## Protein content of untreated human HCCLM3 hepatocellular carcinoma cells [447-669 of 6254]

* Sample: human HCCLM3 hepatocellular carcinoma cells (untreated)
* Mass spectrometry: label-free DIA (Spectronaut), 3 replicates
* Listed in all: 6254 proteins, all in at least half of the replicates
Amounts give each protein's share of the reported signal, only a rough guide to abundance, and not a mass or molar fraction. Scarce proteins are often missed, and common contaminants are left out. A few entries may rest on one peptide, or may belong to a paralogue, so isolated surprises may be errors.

rank,gene,name,share (%),detected_in
447,EIF2S2,Eukaryotic translation initiation factor 2 subunit 2,0.035,3/3
448,NARS1,"Asparagine--tRNA ligase, cytoplasmic",0.035,3/3
449,UGT1A8,UDP-glucuronosyltransferase 1A8,0.035,3/3
450,CNPY2,Protein canopy homolog 2,0.035,3/3
451,ATP5MF,"ATP synthase F(0) complex subunit f, mitochondrial",0.035,3/3
452,APEX1,DNA repair nuclease/redox regulator APEX1,0.034,3/3
453,PAFAH1B1,Platelet-activating factor acetylhydrolase IB subunit beta,0.034,3/3
454,TMEM43,Transmembrane protein 43,0.034,3/3
455,H1-0,Histone H1.0,0.034,3/3
456,SFN,14-3-3 protein sigma,0.034,3/3
457,EHD2,EH domain-containing protein 2,0.034,3/3
458,CTTN,Src substrate cortactin,0.034,3/3
459,RPS6,Small ribosomal subunit protein eS6,0.034,3/3
460,SPTAN1,"Spectrin alpha chain, non-erythrocytic 1",0.034,3/3
461,RAB10,Ras-related protein Rab-10,0.034,3/3
462,TRA2B,Transformer-2 protein homolog beta,0.034,3/3
463,HK1,Hexokinase-1,0.034,3/3
464,IPO7,Importin-7,0.034,3/3
465,KHSRP,Far upstream element-binding protein 2,0.033,3/3
466,MAPRE1,Microtubule-associated protein RP/EB family member 1,0.033,3/3
467,CDK1,Cyclin-dependent kinase 1,0.033,3/3
468,HADHA,"Trifunctional enzyme subunit alpha, mitochondrial",0.033,3/3
469,ETFA,"Electron transfer flavoprotein subunit alpha, mitochondrial",0.033,3/3
470,ITGB1,Integrin beta-1,0.033,3/3
471,MYOF,Myoferlin,0.033,3/3
472,CROCC,Rootletin,0.033,3/3
473,SLC3A2,Amino acid transporter heavy chain SLC3A2,0.033,3/3
474,VAPA,Vesicle-associated membrane protein-associated protein A,0.033,3/3
475,MCM2,DNA replication licensing factor MCM2,0.033,3/3
476,HDLBP,Vigilin,0.033,3/3
477,SSB,Lupus La protein,0.033,3/3
478,SLC25A11,Mitochondrial 2-oxoglutarate/malate carrier protein,0.033,3/3
479,PSMD3,26S proteasome non-ATPase regulatory subunit 3,0.033,3/3
480,CTNND1,Catenin delta-1,0.033,3/3
481,IGF2R,Cation-independent mannose-6-phosphate receptor,0.033,3/3
482,GOT2,"Aspartate aminotransferase, mitochondrial",0.033,3/3
483,IMMT,MICOS complex subunit MIC60,0.032,3/3
484,PSAT1,Phosphoserine aminotransferase,0.032,3/3
485,EBP,"3-beta-hydroxysteroid-Delta(8),Delta(7)-isomerase",0.032,3/3
486,GMPS,GMP synthase [glutamine-hydrolyzing],0.032,3/3
487,EIF3H,Eukaryotic translation initiation factor 3 subunit H,0.032,3/3
488,CAD,Multifunctional protein CAD,0.032,3/3
489,HNRNPL,Heterogeneous nuclear ribonucleoprotein L,0.032,3/3
490,SELENOI,Ethanolaminephosphotransferase 1,0.032,3/3
491,PPP1CB,Serine/threonine-protein phosphatase PP1-beta catalytic subunit,0.032,3/3
492,SSBP1,"Single-stranded DNA-binding protein, mitochondrial",0.032,3/3
493,ERH,Enhancer of rudimentary homolog,0.032,3/3
494,CD59,CD59 glycoprotein,0.032,3/3
495,SLC5A6,Sodium-dependent multivitamin transporter,0.032,3/3
496,COX4I1,"Cytochrome c oxidase subunit 4 isoform 1, mitochondrial",0.032,3/3
497,UQCRC2,"Cytochrome b-c1 complex subunit 2, mitochondrial",0.032,3/3
498,ACLY,ATP-citrate synthase,0.032,3/3
499,NONO,Non-POU domain-containing octamer-binding protein,0.031,3/3
500,RABL3,Rab-like protein 3,0.031,3/3
501,LSM3,U6 snRNA-associated Sm-like protein LSm3,0.031,3/3
502,BLVRB,Flavin reductase (NADPH),0.031,3/3
503,PSMC1,26S proteasome regulatory subunit 4,0.031,3/3
504,COPB2,Coatomer subunit beta',0.031,3/3
505,ANP32E,Acidic leucine-rich nuclear phosphoprotein 32 family member E,0.031,3/3
506,HNRNPUL1,Heterogeneous nuclear ribonucleoprotein U-like protein 1,0.031,3/3
507,ADH5,Alcohol dehydrogenase class-3,0.031,3/3
508,SUB1,Activated RNA polymerase II transcriptional coactivator p15,0.031,3/3
509,RPS15,Small ribosomal subunit protein uS19,0.031,3/3
510,DYNC1H1,Cytoplasmic dynein 1 heavy chain 1,0.031,3/3
511,EIF4G1,Eukaryotic translation initiation factor 4 gamma 1,0.031,3/3
512,PSMC5,26S proteasome regulatory subunit 8,0.03,3/3
513,MATR3,Matrin-3,0.03,3/3
514,EIF2S3,Eukaryotic translation initiation factor 2 subunit 3,0.03,3/3
515,MAGOHB,Protein mago nashi homolog 2,0.03,3/3
516,COPA,Coatomer subunit alpha,0.03,3/3
517,PSMC6,26S proteasome regulatory subunit 10B,0.03,3/3
518,CYP4F11,Cytochrome P450 4F11,0.03,3/3
519,SRSF6,Serine/arginine-rich splicing factor 6,0.03,3/3
520,ZER1,Protein zer-1 homolog,0.03,3/3
521,TMEM33,Transmembrane protein 33,0.03,3/3
522,EIF2S1,Eukaryotic translation initiation factor 2 subunit 1,0.03,3/3
523,AK2,"Adenylate kinase 2, mitochondrial",0.03,3/3
524,EIF3C,Eukaryotic translation initiation factor 3 subunit C,0.03,3/3
525,COPZ1,Coatomer subunit zeta-1,0.03,3/3
526,ARCN1,Coatomer subunit delta,0.029,3/3
527,PLEKHA2,Pleckstrin homology domain-containing family A member 2,0.029,2/3
528,AARS1,"Alanine--tRNA ligase, cytoplasmic",0.029,3/3
529,CYC1,"Cytochrome c1, heme protein, mitochondrial",0.029,3/3
530,ATP5F1C,"ATP synthase F(1) complex subunit gamma, mitochondrial",0.029,3/3
531,ATP2B1,Plasma membrane calcium-transporting ATPase 1,0.029,3/3
532,SRCIN1,SRC kinase signaling inhibitor 1,0.029,3/3
533,MCM4,DNA replication licensing factor MCM4,0.029,3/3
534,TAGLN2,Transgelin-2,0.029,3/3
535,CAPZB,F-actin-capping protein subunit beta,0.029,3/3
536,HSPH1,Heat shock protein 105 kDa,0.029,3/3
537,FARSA,Phenylalanine--tRNA ligase alpha subunit,0.029,3/3
538,PRMT1,Protein arginine N-methyltransferase 1,0.029,3/3
539,SQOR,"Sulfide:quinone oxidoreductase, mitochondrial",0.028,3/3
540,EIF3B,Eukaryotic translation initiation factor 3 subunit B,0.028,3/3
541,CACYBP,Calcyclin-binding protein,0.028,3/3
542,UBA2,SUMO-activating enzyme subunit 2,0.028,3/3
543,IQGAP1,Ras GTPase-activating-like protein IQGAP1,0.028,3/3
544,SKP1,S-phase kinase-associated protein 1,0.028,3/3
545,SEPTIN7,Septin-7,0.028,3/3
546,EIF3A,Eukaryotic translation initiation factor 3 subunit A,0.028,3/3
547,CHN1,N-chimaerin,0.028,3/3
548,DPYSL2,Dihydropyrimidinase-related protein 2,0.028,3/3
549,RPL37A,Large ribosomal subunit protein eL43,0.028,3/3
550,CNIH4,Protein cornichon homolog 4,0.028,3/3
551,PSMC4,26S proteasome regulatory subunit 6B,0.028,3/3
552,UGGT1,UDP-glucose:glycoprotein glucosyltransferase 1,0.028,3/3
553,PDCD6IP,Programmed cell death 6-interacting protein,0.028,3/3
554,MTA2,Metastasis-associated protein MTA2,0.028,3/3
555,PTBP2,Polypyrimidine tract-binding protein 2,0.028,3/3
556,CPOX,"Oxygen-dependent coproporphyrinogen-III oxidase, mitochondrial",0.028,3/3
557,ATP5MK,"ATP synthase F(0) complex subunit k, mitochondrial",0.028,3/3
558,GSTM3,Glutathione S-transferase Mu 3,0.028,3/3
559,PSMA3,Proteasome subunit alpha type-3,0.028,3/3
560,SDHA,"Succinate dehydrogenase [ubiquinone] flavoprotein subunit, mitochondrial",0.028,3/3
561,RPL21,Large ribosomal subunit protein eL21,0.028,3/3
562,EIF3F,Eukaryotic translation initiation factor 3 subunit F,0.028,3/3
563,RALY,RNA-binding protein Raly,0.027,3/3
564,SURF4,Surfeit locus protein 4,0.027,3/3
565,FN1,Fibronectin,0.027,3/3
566,IARS2,"Isoleucine--tRNA ligase, mitochondrial",0.027,3/3
567,ESYT1,Extended synaptotagmin-1,0.027,3/3
568,S100A3,Protein S100-A3,0.027,3/3
569,CERS2,Ceramide synthase 2,0.027,3/3
570,CBR3,Carbonyl reductase [NADPH] 3,0.027,3/3
571,HYOU1,Hypoxia up-regulated protein 1,0.027,3/3
572,MCM6,DNA replication licensing factor MCM6,0.027,3/3
573,PSMC3,26S proteasome regulatory subunit 6A,0.027,3/3
574,PDHB,"Pyruvate dehydrogenase E1 component subunit beta, mitochondrial",0.027,3/3
575,CRABP2,Cellular retinoic acid-binding protein 2,0.027,3/3
576,KMT2A,Histone-lysine N-methyltransferase 2A,0.027,3/3
577,ACADVL,"Very long-chain specific acyl-CoA dehydrogenase, mitochondrial",0.027,3/3
578,SCAMP3,Secretory carrier-associated membrane protein 3,0.027,3/3
579,UBE2N,Ubiquitin-conjugating enzyme E2 N,0.027,3/3
580,SRP14,Signal recognition particle 14 kDa protein,0.026,3/3
581,TMX1,Thioredoxin-related transmembrane protein 1,0.026,3/3
582,HNRNPF,Heterogeneous nuclear ribonucleoprotein F,0.026,3/3
583,ARPC2,Actin-related protein 2/3 complex subunit 2,0.026,3/3
584,STT3B,Dolichyl-diphosphooligosaccharide--protein glycosyltransferase subunit STT3B,0.026,3/3
585,PSMA6,Proteasome subunit alpha type-6,0.026,3/3
586,BZW2,eIF5-mimic protein 1,0.026,3/3
587,RAB1A,Ras-related protein Rab-1A,0.026,3/3
588,HSPA4L,Heat shock 70 kDa protein 4L,0.026,3/3
589,USP14,Ubiquitin carboxyl-terminal hydrolase 14,0.026,3/3
590,ALYREF,THO complex subunit 4,0.026,3/3
591,EIF3E,Eukaryotic translation initiation factor 3 subunit E,0.026,3/3
592,MGST2,Microsomal glutathione S-transferase 2,0.026,3/3
593,CAPRIN1,Caprin-1,0.026,3/3
594,FAM120A,Constitutive coactivator of PPAR-gamma-like protein 1,0.026,3/3
595,MAOA,Amine oxidase [flavin-containing] A,0.026,3/3
596,TLN1,Talin-1,0.026,3/3
597,MAGED2,Melanoma-associated antigen D2,0.026,3/3
598,APRT,Adenine phosphoribosyltransferase,0.026,3/3
599,CTNNA1,Catenin alpha-1,0.026,3/3
600,HADH,"Hydroxyacyl-coenzyme A dehydrogenase, mitochondrial",0.025,3/3
601,HSP90AB4P,Putative heat shock protein HSP 90-beta 4,0.025,3/3
602,PPP1CA,Serine/threonine-protein phosphatase PP1-alpha catalytic subunit,0.025,3/3
603,SUCLG2,"Succinate--CoA ligase [GDP-forming] subunit beta, mitochondrial",0.025,3/3
604,LMAN1,Protein ERGIC-53,0.025,3/3
605,TWF1,Twinfilin-1,0.025,3/3
606,OFD1,Centriole and centriolar satellite protein OFD1,0.025,3/3
607,LMAN2,Vesicular integral-membrane protein VIP36,0.025,3/3
608,SEPTIN2,Septin-2,0.025,3/3
609,DDX1,ATP-dependent RNA helicase DDX1,0.025,3/3
610,PRPS2,Ribose-phosphate pyrophosphokinase 2,0.025,3/3
611,GFM1,"Elongation factor G, mitochondrial",0.025,3/3
612,SYT11,Synaptotagmin-11,0.025,3/3
613,EWSR1,RNA-binding protein EWS,0.025,3/3
614,SNU13,NHP2-like protein 1,0.025,3/3
615,PPP2R1A,Serine/threonine-protein phosphatase 2A 65 kDa regulatory subunit A alpha isoform,0.025,3/3
616,TMEM258,Dolichyl-diphosphooligosaccharide--protein glycosyltransferase subunit TMEM258,0.025,3/3
617,EHD4,EH domain-containing protein 4,0.025,3/3
618,ACO2,"Aconitate hydratase, mitochondrial",0.025,3/3
619,LTA4H,Leukotriene A-4 hydrolase,0.025,3/3
620,TOMM40,Mitochondrial import receptor subunit TOM40 homolog,0.025,3/3
621,SEC61G,Protein transport protein Sec61 subunit gamma,0.025,3/3
622,ADAR,Double-stranded RNA-specific adenosine deaminase,0.025,3/3
623,HNRNPDL,Heterogeneous nuclear ribonucleoprotein D-like,0.025,3/3
624,KPNA2,Importin subunit alpha-1,0.024,3/3
625,OLA1,Obg-like ATPase 1,0.024,3/3
626,SQSTM1,Sequestosome-1,0.024,3/3
627,SF3B2,Splicing factor 3B subunit 2,0.024,3/3
628,TUBB6,Tubulin beta-6 chain,0.024,3/3
629,EIF3K,Eukaryotic translation initiation factor 3 subunit K,0.024,3/3
630,MYO1C,Unconventional myosin-Ic,0.024,3/3
631,PPA2,"Inorganic pyrophosphatase 2, mitochondrial",0.024,3/3
632,VPS35,Vacuolar protein sorting-associated protein 35,0.024,3/3
633,DNAJA1,DnaJ homolog subfamily A member 1,0.024,3/3
634,RPS12,Small ribosomal subunit protein eS12,0.024,3/3
635,SUCLG1,"Succinate--CoA ligase [ADP/GDP-forming] subunit alpha, mitochondrial",0.024,3/3
636,ANXA11,Annexin A11,0.024,3/3
637,EFTUD2,116 kDa U5 small nuclear ribonucleoprotein component,0.024,3/3
638,COPB1,Coatomer subunit beta,0.024,3/3
639,ATP5PO,"ATP synthase peripheral stalk subunit OSCP, mitochondrial",0.024,3/3
640,COL12A1,Collagen alpha-1(XII) chain,0.024,3/3
641,SSRP1,FACT complex subunit SSRP1,0.024,3/3
642,RPL32,Large ribosomal subunit protein eL32,0.024,3/3
643,COX7A2,"Cytochrome c oxidase subunit 7A2, mitochondrial",0.024,3/3
644,LMNB1,Lamin-B1,0.024,3/3
645,ADSS2,Adenylosuccinate synthetase isozyme 2,0.024,3/3
646,EIF3J,Eukaryotic translation initiation factor 3 subunit J,0.024,3/3
647,NSDHL,"Sterol-4-alpha-carboxylate 3-dehydrogenase, decarboxylating",0.024,3/3
648,RCN1,Reticulocalbin-1,0.024,3/3
649,DLST,"Dihydrolipoyllysine-residue succinyltransferase component of 2-oxoglutarate dehydrogenase complex, mitochondrial",0.024,3/3
650,RPL28,Large ribosomal subunit protein eL28,0.024,3/3
651,ARMCX6,Protein ARMCX6,0.024,3/3
652,CSNK2B,Casein kinase II subunit beta,0.024,3/3
653,SYNGR2,Synaptogyrin-2,0.024,3/3
654,PSMD6,26S proteasome non-ATPase regulatory subunit 6,0.024,3/3
655,PPA1,Inorganic pyrophosphatase,0.023,3/3
656,ARL8A,ADP-ribosylation factor-like protein 8A,0.023,3/3
657,CYB5B,Cytochrome b5 type B,0.023,3/3
658,SSR3,Translocon-associated protein subunit gamma,0.023,3/3
659,CTSL,Procathepsin L,0.023,3/3
660,TMED10,Transmembrane emp24 domain-containing protein 10,0.023,3/3
661,ACAT1,"Acetyl-CoA acetyltransferase, mitochondrial",0.023,3/3
662,ATP1B1,Sodium/potassium-transporting ATPase subunit beta-1,0.023,3/3
663,RPS24,Small ribosomal subunit protein eS24,0.023,3/3
664,TSN,Translin,0.023,3/3
665,ANP32B,Acidic leucine-rich nuclear phosphoprotein 32 family member B,0.023,3/3
666,RARS1,"Arginine--tRNA ligase, cytoplasmic",0.023,3/3
667,HMGB2,High mobility group protein B2,0.023,3/3
668,COPG1,Coatomer subunit gamma-1,0.023,3/3
669,SYNE1,Nesprin-1,0.023,3/3